== Escherichia coli PEP-dependent dihydroxyacetone kinase, phosphoryl donor subunit DhaM (dhaM) ==

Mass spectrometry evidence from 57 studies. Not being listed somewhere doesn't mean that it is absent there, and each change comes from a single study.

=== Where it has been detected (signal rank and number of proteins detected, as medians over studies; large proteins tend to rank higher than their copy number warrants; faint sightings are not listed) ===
  cultured cells (Escherichia coli with Eggerthella lenta)  rank 220 of 1300 (1 study)
  cultured cells (Escherichia coli with Escherichia virus T7)  rank 480 of 2700 (1 study)
  cultured cells  rank 770 of 1900 (49 studies, middle half 600 to 940)
  cultured cells (Escherichia coli with Escherichia phage hildybeyeler)  rank 960 of 2400 (1 study)
  adhered cells  rank 720 of 1000 (1 study)
  biofilm  rank 1100 of 2100 (2 studies, 1000 to 1100)
  cultured cells (Escherichia coli with Piromyces finnis)  rank 1100 of 1600 (1 study)

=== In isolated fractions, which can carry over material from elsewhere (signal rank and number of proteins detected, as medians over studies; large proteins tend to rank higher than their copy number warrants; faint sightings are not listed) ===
  cultured cells, soluble high molecular weight fraction  rank 340 of 1800 (1 study)

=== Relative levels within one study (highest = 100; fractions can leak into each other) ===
  fractions of cultured cells: membrane vesicles, gradient fraction 8 100, membrane vesicles 95, membrane vesicles, gradient fraction 10 83, membrane vesicles, gradient fraction 11 78, down to membrane vesicles, gradient fraction 3 44

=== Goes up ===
  human serum vs RPMI medium, 2 h, in Escherichia coli clinical strain MS14384 cells: 2.8× (n=6)
  early stationary phase vs exponential phase, in Escherichia coli K-12 DH5α cells grown in M9LB medium: 1.6× (n=3)
  exponential phase vs lag phase, in OOPS interphase (protein-RNA adducts) from UV-cross-linked Escherichia coli K-12 DH5α cells grown in M9LB medium: 1.9× (n=3)
  lon E240K suppressor vs rnpA49 parent, both at 30 C, in Escherichia coli K-12 MG1655 cultures: 1.5× (n=2)
  lon E240K suppressor vs rnpA49 parent, both at 40 C, in Escherichia coli K-12 MG1655 cultures: 1.6× (n=2)
  5x rnpA49 amplification vs rnpA49 parent, both at 30 C, in Escherichia coli K-12 MG1655 cultures: 1.7× (n=2)
  5x rnpA49 amplification vs rnpA49 parent, both at 40 C, in Escherichia coli K-12 MG1655 cultures: 2.6× (n=2)

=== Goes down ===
  L31 deletion vs wild type, in Escherichia coli K-12 MG1655 cells: 1.5× (n=3)
  90 min outgrowth vs stationary phase (0 min), in Escherichia coli K-12 cells growing in LB: 2.2× (n=2)
  recA deletion vs wild type, both treated with ciprofloxacin, in Escherichia coli clinical isolate FI14 cultures in LB medium: 1.7× (n=6)